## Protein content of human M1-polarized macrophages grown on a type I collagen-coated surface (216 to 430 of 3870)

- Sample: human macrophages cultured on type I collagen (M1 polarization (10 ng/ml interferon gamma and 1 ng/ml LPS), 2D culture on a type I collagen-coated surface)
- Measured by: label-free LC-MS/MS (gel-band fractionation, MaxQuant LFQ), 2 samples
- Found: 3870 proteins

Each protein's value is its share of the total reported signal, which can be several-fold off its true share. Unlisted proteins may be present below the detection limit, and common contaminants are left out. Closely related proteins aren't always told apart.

{"symbol": "VAT1", "protein id": "Q99536", "abundance (%)": 0.09}
{"symbol": "NCEH1", "protein id": "Q6PIU2", "abundance (%)": 0.089}
{"symbol": "VPS35", "protein id": "Q96QK1", "abundance (%)": 0.089}
{"symbol": "AP1B1", "protein id": "Q10567", "abundance (%)": 0.089}
{"symbol": "RAB11B", "protein id": "Q15907", "abundance (%)": 0.089}
{"symbol": "CD44", "protein id": "P16070", "abundance (%)": 0.089}
{"symbol": "FUCA1", "protein id": "P04066", "abundance (%)": 0.089}
{"symbol": "NCF1/NCF1C/NCF1B", "protein id": "P14598", "abundance (%)": 0.089}
{"symbol": "VCL", "protein id": "P18206", "abundance (%)": 0.088}
{"symbol": "SH3BGRL", "protein id": "O75368", "abundance (%)": 0.087}
{"symbol": "RAC2", "protein id": "P15153", "abundance (%)": 0.086}
{"symbol": "ATP1A1", "protein id": "P05023", "abundance (%)": 0.086}
{"symbol": "RPN2", "protein id": "P04844", "abundance (%)": 0.086}
{"symbol": "CTSC", "protein id": "P53634", "abundance (%)": 0.086}
{"symbol": "GSTO1", "protein id": "P78417", "abundance (%)": 0.085}
{"symbol": "EEF1G", "protein id": "P26641", "abundance (%)": 0.085}
{"symbol": "MACF1", "protein id": "H3BPE1", "abundance (%)": 0.085}
{"symbol": "HLA-DRB1", "protein id": "P01911", "abundance (%)": 0.085}
{"symbol": "MRC1", "protein id": "P22897", "abundance (%)": 0.084}
{"symbol": "EIF5A/EIF5AL1", "protein id": "P63241", "abundance (%)": 0.084}
{"symbol": "H2BC21/H2BC3/H2BC17/…", "protein id": "Q16778", "abundance (%)": 0.084}
{"symbol": "SND1", "protein id": "Q7KZF4", "abundance (%)": 0.083}
{"symbol": "HADHB", "protein id": "P55084", "abundance (%)": 0.082}
{"symbol": "EIF4A1", "protein id": "P60842", "abundance (%)": 0.082}
{"symbol": "RRBP1", "protein id": "Q9P2E9", "abundance (%)": 0.082}
{"symbol": "CALM1", "protein id": "B4DJ51", "abundance (%)": 0.082}
{"symbol": "RPS16", "protein id": "P62249", "abundance (%)": 0.081}
{"symbol": "PARK7", "protein id": "Q99497", "abundance (%)": 0.081}
{"symbol": "ATP5PO", "protein id": "P48047", "abundance (%)": 0.081}
{"symbol": "C3", "protein id": "P01024", "abundance (%)": 0.08}
{"symbol": "TWF2", "protein id": "Q6IBS0", "abundance (%)": 0.08}
{"symbol": "ACAA2", "protein id": "P42765", "abundance (%)": 0.08}
{"symbol": "LDHB", "protein id": "P07195", "abundance (%)": 0.08}
{"symbol": "RPS13", "protein id": "P62277", "abundance (%)": 0.079}
{"symbol": "RPL12", "protein id": "P30050", "abundance (%)": 0.079}
{"symbol": "CAT", "protein id": "P04040", "abundance (%)": 0.078}
{"symbol": "ATP2A2", "protein id": "P16615", "abundance (%)": 0.078}
{"symbol": "EPRS1", "protein id": "P07814", "abundance (%)": 0.078}
{"symbol": "PRDX6", "protein id": "P30041", "abundance (%)": 0.077}
{"symbol": "SCARB2", "protein id": "Q14108", "abundance (%)": 0.077}
{"symbol": "ARPC5", "protein id": "O15511", "abundance (%)": 0.076}
{"symbol": "HNRNPU", "protein id": "Q00839", "abundance (%)": 0.076}
{"symbol": "HNRNPK", "protein id": "P61978", "abundance (%)": 0.076}
{"symbol": "RPLP0", "protein id": "P05388", "abundance (%)": 0.076}
{"symbol": "HSPA4", "protein id": "P34932", "abundance (%)": 0.076}
{"symbol": "CBR1", "protein id": "P16152", "abundance (%)": 0.076}
{"symbol": "PSMA7", "protein id": "O14818", "abundance (%)": 0.076}
{"symbol": "ATP5PD", "protein id": "O75947", "abundance (%)": 0.076}
{"symbol": "SEC22B", "protein id": "O75396", "abundance (%)": 0.076}
{"symbol": "NCF2", "protein id": "A0A024R936", "abundance (%)": 0.075}
{"symbol": "MYO1F", "protein id": "O00160", "abundance (%)": 0.074}
{"symbol": "RPSA", "protein id": "P08865", "abundance (%)": 0.074}
{"symbol": "ITGAX", "protein id": "P20702", "abundance (%)": 0.074}
{"symbol": "SLC25A3", "protein id": "Q00325", "abundance (%)": 0.074}
{"symbol": "CORO1C", "protein id": "Q9ULV4", "abundance (%)": 0.073}
{"symbol": "COMT", "protein id": "P21964", "abundance (%)": 0.073}
{"symbol": "DOCK2", "protein id": "Q92608", "abundance (%)": 0.073}
{"symbol": "SERPINB9", "protein id": "P50453", "abundance (%)": 0.073}
{"symbol": "PHB1", "protein id": "P35232", "abundance (%)": 0.073}
{"symbol": "ERAP1", "protein id": "Q9NZ08", "abundance (%)": 0.072}
{"symbol": "DPYSL2", "protein id": "Q16555", "abundance (%)": 0.072}
{"symbol": "FLNB", "protein id": "O75369", "abundance (%)": 0.072}
{"symbol": "RAN", "protein id": "P62826", "abundance (%)": 0.072}
{"symbol": "LTA4H", "protein id": "P09960", "abundance (%)": 0.071}
{"symbol": "DHX9", "protein id": "Q08211", "abundance (%)": 0.07}
{"symbol": "SNX2", "protein id": "O60749", "abundance (%)": 0.07}
{"symbol": "PRDX5", "protein id": "P30044", "abundance (%)": 0.07}
{"symbol": "CAPNS1", "protein id": "P04632", "abundance (%)": 0.07}
{"symbol": "GAA", "protein id": "P10253", "abundance (%)": 0.07}
{"symbol": "TCIRG1", "protein id": "Q13488", "abundance (%)": 0.069}
{"symbol": "PEBP1", "protein id": "P30086", "abundance (%)": 0.069}
{"symbol": "RNPEP", "protein id": "Q9H4A4", "abundance (%)": 0.068}
{"symbol": "PLEK", "protein id": "P08567", "abundance (%)": 0.067}
{"symbol": "PSMB1", "protein id": "P20618", "abundance (%)": 0.067}
{"symbol": "PSMA5", "protein id": "P28066", "abundance (%)": 0.066}
{"symbol": "RPL7", "protein id": "P18124", "abundance (%)": 0.066}
{"symbol": "FBP1", "protein id": "P09467", "abundance (%)": 0.066}
{"symbol": "LMNB1", "protein id": "P20700", "abundance (%)": 0.066}
{"symbol": "GRB2", "protein id": "P62993", "abundance (%)": 0.065}
{"symbol": "ATP6V1G1", "protein id": "O75348", "abundance (%)": 0.065}
{"symbol": "HSD17B10", "protein id": "Q99714", "abundance (%)": 0.065}
{"symbol": "FMNL1", "protein id": "O95466", "abundance (%)": 0.065}
{"symbol": "HEXA", "protein id": "Q9BVJ8", "abundance (%)": 0.064}
{"symbol": "VDAC3", "protein id": "Q9Y277", "abundance (%)": 0.064}
{"symbol": "MARCKS", "protein id": "P29966", "abundance (%)": 0.064}
{"symbol": "RPS18", "protein id": "P62269", "abundance (%)": 0.064}
{"symbol": "TAP2", "protein id": "Q03519", "abundance (%)": 0.064}
{"symbol": "ATP5PB", "protein id": "P24539", "abundance (%)": 0.064}
{"symbol": "CCT2", "protein id": "P78371", "abundance (%)": 0.064}
{"symbol": "GMFG", "protein id": "O60234", "abundance (%)": 0.064}
{"symbol": "PDCD6IP", "protein id": "Q8WUM4", "abundance (%)": 0.064}
{"symbol": "LAMP1", "protein id": "P11279", "abundance (%)": 0.063}
{"symbol": "COPB2", "protein id": "P35606", "abundance (%)": 0.063}
{"symbol": "ACO2", "protein id": "Q99798", "abundance (%)": 0.062}
{"symbol": "RPS3A", "protein id": "P61247", "abundance (%)": 0.062}
{"symbol": "TBXAS1", "protein id": "P24557", "abundance (%)": 0.062}
{"symbol": "NAPA", "protein id": "P54920", "abundance (%)": 0.061}
{"symbol": "SLC3A2", "protein id": "P08195", "abundance (%)": 0.061}
{"symbol": "PSMA1", "protein id": "P25786", "abundance (%)": 0.061}
{"symbol": "KYNU", "protein id": "Q16719", "abundance (%)": 0.061}
{"symbol": "CAND1", "protein id": "Q86VP6", "abundance (%)": 0.061}
{"symbol": "RTN4", "protein id": "Q9NQC3", "abundance (%)": 0.061}
{"symbol": "ARL8A", "protein id": "Q96BM9", "abundance (%)": 0.06}
{"symbol": "DCTN1", "protein id": "Q14203", "abundance (%)": 0.059}
{"symbol": "ATP6V1E1", "protein id": "P36543", "abundance (%)": 0.059}
{"symbol": "RPL27", "protein id": "P61353", "abundance (%)": 0.059}
{"symbol": "ACLY", "protein id": "P53396", "abundance (%)": 0.059}
{"symbol": "RPS9", "protein id": "P46781", "abundance (%)": 0.059}
{"symbol": "PGLS", "protein id": "O95336", "abundance (%)": 0.059}
{"symbol": "LGMN", "protein id": "Q99538", "abundance (%)": 0.059}
{"symbol": "RPS8", "protein id": "P62241", "abundance (%)": 0.058}
{"symbol": "CCT8", "protein id": "P50990", "abundance (%)": 0.058}
{"symbol": "VPS13C", "protein id": "Q709C8", "abundance (%)": 0.058}
{"symbol": "MAPRE1", "protein id": "Q15691", "abundance (%)": 0.058}
{"symbol": "AKR1B1", "protein id": "P15121", "abundance (%)": 0.058}
{"symbol": "ALDOC", "protein id": "P09972", "abundance (%)": 0.058}
{"symbol": "GNB2", "protein id": "P62879", "abundance (%)": 0.058}
{"symbol": "BLVRA", "protein id": "P53004", "abundance (%)": 0.058}
{"symbol": "PNP", "protein id": "P00491", "abundance (%)": 0.057}
{"symbol": "KPNB1", "protein id": "Q14974", "abundance (%)": 0.057}
{"symbol": "TXN", "protein id": "P10599", "abundance (%)": 0.057}
{"symbol": "PPP1CA", "protein id": "P62136", "abundance (%)": 0.057}
{"symbol": "RAB2A", "protein id": "P61019", "abundance (%)": 0.057}
{"symbol": "LASP1", "protein id": "Q14847", "abundance (%)": 0.057}
{"symbol": "TBC1D15", "protein id": "Q8TC07", "abundance (%)": 0.057}
{"symbol": "HNRNPA1", "protein id": "P09651", "abundance (%)": 0.056}
{"symbol": "XRCC6", "protein id": "P12956", "abundance (%)": 0.056}
{"symbol": "HNRNPH1", "protein id": "P31943", "abundance (%)": 0.056}
{"symbol": "S100A4", "protein id": "P26447", "abundance (%)": 0.056}
{"symbol": "AK2", "protein id": "P54819", "abundance (%)": 0.056}
{"symbol": "CTSH", "protein id": "P09668", "abundance (%)": 0.056}
{"symbol": "FKBP15", "protein id": "Q5T1M5", "abundance (%)": 0.056}
{"symbol": "PSMA6", "protein id": "P60900", "abundance (%)": 0.056}
{"symbol": "EHD4", "protein id": "Q9H223", "abundance (%)": 0.055}
{"symbol": "NPC2", "protein id": "P61916", "abundance (%)": 0.055}
{"symbol": "CYB5R3", "protein id": "P00387", "abundance (%)": 0.055}
{"symbol": "LYN", "protein id": "P07948", "abundance (%)": 0.054}
{"symbol": "YWHAQ", "protein id": "P27348", "abundance (%)": 0.054}
{"symbol": "HLA-A", "protein id": "P04439", "abundance (%)": 0.054}
{"symbol": "EEF1D", "protein id": "P29692", "abundance (%)": 0.054}
{"symbol": "RPS14", "protein id": "P62263", "abundance (%)": 0.054}
{"symbol": "PLEKHO2", "protein id": "Q8TD55", "abundance (%)": 0.054}
{"symbol": "HLA-B", "protein id": "P01889", "abundance (%)": 0.054}
{"symbol": "NNT", "protein id": "Q13423", "abundance (%)": 0.054}
{"symbol": "FCER1G", "protein id": "P30273", "abundance (%)": 0.054}
{"symbol": "MVP", "protein id": "Q14764", "abundance (%)": 0.054}
{"symbol": "PHB2", "protein id": "Q99623", "abundance (%)": 0.054}
{"symbol": "HNRNPM", "protein id": "P52272", "abundance (%)": 0.054}
{"symbol": "PSMA2", "protein id": "P25787", "abundance (%)": 0.054}
{"symbol": "ICAM1", "protein id": "P05362", "abundance (%)": 0.054}
{"symbol": "TUFM", "protein id": "P49411", "abundance (%)": 0.053}
{"symbol": "Q0PNF2", "protein id": "Q0PNF2", "abundance (%)": 0.053}
{"symbol": "RPL7A", "protein id": "P62424", "abundance (%)": 0.053}
{"symbol": "RPS11", "protein id": "P62280", "abundance (%)": 0.053}
{"symbol": "ATP6V0D1", "protein id": "P61421", "abundance (%)": 0.053}
{"symbol": "TNFAIP2", "protein id": "Q03169", "abundance (%)": 0.052}
{"symbol": "RAPH1", "protein id": "Q70E73", "abundance (%)": 0.052}
{"symbol": "HNRNPC", "protein id": "B4DY08", "abundance (%)": 0.052}
{"symbol": "VASP", "protein id": "P50552", "abundance (%)": 0.052}
{"symbol": "IGL@", "protein id": "Q8N355", "abundance (%)": 0.052}
{"symbol": "TAP1", "protein id": "Q03518", "abundance (%)": 0.052}
{"symbol": "TGM2", "protein id": "P21980", "abundance (%)": 0.051}
{"symbol": "COPG1", "protein id": "Q9Y678", "abundance (%)": 0.051}
{"symbol": "CYBB", "protein id": "P04839", "abundance (%)": 0.051}
{"symbol": "MNDA", "protein id": "P41218", "abundance (%)": 0.051}
{"symbol": "ECH1", "protein id": "Q13011", "abundance (%)": 0.051}
{"symbol": "RPS12", "protein id": "P25398", "abundance (%)": 0.051}
{"symbol": "DMXL1", "protein id": "Q9Y485", "abundance (%)": 0.051}
{"symbol": "AHCY", "protein id": "P23526", "abundance (%)": 0.051}
{"symbol": "MGST3", "protein id": "O14880", "abundance (%)": 0.051}
{"symbol": "CYP27A1", "protein id": "Q02318", "abundance (%)": 0.051}
{"symbol": "DDOST", "protein id": "P39656", "abundance (%)": 0.051}
{"symbol": "RPS7", "protein id": "P62081", "abundance (%)": 0.05}
{"symbol": "RPS5", "protein id": "P46782", "abundance (%)": 0.05}
{"symbol": "ECHS1", "protein id": "P30084", "abundance (%)": 0.05}
{"symbol": "IMMT", "protein id": "Q16891", "abundance (%)": 0.05}
{"symbol": "MYO9B", "protein id": "Q13459", "abundance (%)": 0.05}
{"symbol": "ETFA", "protein id": "P13804", "abundance (%)": 0.05}
{"symbol": "TXNRD1", "protein id": "Q16881", "abundance (%)": 0.049}
{"symbol": "PYCARD", "protein id": "Q9ULZ3", "abundance (%)": 0.049}
{"symbol": "YWHAH", "protein id": "Q04917", "abundance (%)": 0.049}
{"symbol": "PABPC1", "protein id": "P11940", "abundance (%)": 0.049}
{"symbol": "NSF", "protein id": "P46459", "abundance (%)": 0.049}
{"symbol": "CKAP4", "protein id": "Q07065", "abundance (%)": 0.049}
{"symbol": "PRPF8", "protein id": "Q6P2Q9", "abundance (%)": 0.049}
{"symbol": "HCLS1", "protein id": "P14317", "abundance (%)": 0.049}
{"symbol": "ATP6V1C1", "protein id": "P21283", "abundance (%)": 0.049}
{"symbol": "VARS1", "protein id": "P26640", "abundance (%)": 0.049}
{"symbol": "EEA1", "protein id": "Q15075", "abundance (%)": 0.049}
{"symbol": "TPP2", "protein id": "P29144", "abundance (%)": 0.049}
{"symbol": "UGP2", "protein id": "Q16851", "abundance (%)": 0.049}
{"symbol": "RPL22", "protein id": "P35268", "abundance (%)": 0.049}
{"symbol": "RPS2", "protein id": "P15880", "abundance (%)": 0.048}
{"symbol": "RPL30", "protein id": "P62888", "abundance (%)": 0.048}
{"symbol": "RPL23", "protein id": "P62829", "abundance (%)": 0.048}
{"symbol": "RPL9", "protein id": "P32969", "abundance (%)": 0.048}
{"symbol": "TCP1", "protein id": "P17987", "abundance (%)": 0.047}
{"symbol": "MYH11", "protein id": "P35749", "abundance (%)": 0.047}
{"symbol": "PTPN6", "protein id": "P29350", "abundance (%)": 0.046}
{"symbol": "PFKL", "protein id": "P17858", "abundance (%)": 0.046}
{"symbol": "CCT4", "protein id": "P50991", "abundance (%)": 0.046}
{"symbol": "EHD1", "protein id": "Q9H4M9", "abundance (%)": 0.046}
{"symbol": "FLII", "protein id": "Q13045", "abundance (%)": 0.046}
{"symbol": "CCT7", "protein id": "Q99832", "abundance (%)": 0.045}
{"symbol": "SLC25A24", "protein id": "Q6NUK1", "abundance (%)": 0.045}
{"symbol": "NPEPPS", "protein id": "P55786", "abundance (%)": 0.045}
{"symbol": "GM2A", "protein id": "P17900", "abundance (%)": 0.045}
{"symbol": "GSTK1", "protein id": "Q9Y2Q3", "abundance (%)": 0.045}
{"symbol": "KTN1", "protein id": "Q86UP2", "abundance (%)": 0.045}
{"symbol": "AP2A1", "protein id": "O95782", "abundance (%)": 0.045}
{"symbol": "SLC25A11", "protein id": "Q02978", "abundance (%)": 0.045}
{"symbol": "PSMB8", "protein id": "P28062", "abundance (%)": 0.045}
{"symbol": "RPS15A", "protein id": "P62244", "abundance (%)": 0.044}
{"symbol": "PRKCSH", "protein id": "P14314", "abundance (%)": 0.044}
{"symbol": "LSP1", "protein id": "P33241", "abundance (%)": 0.044}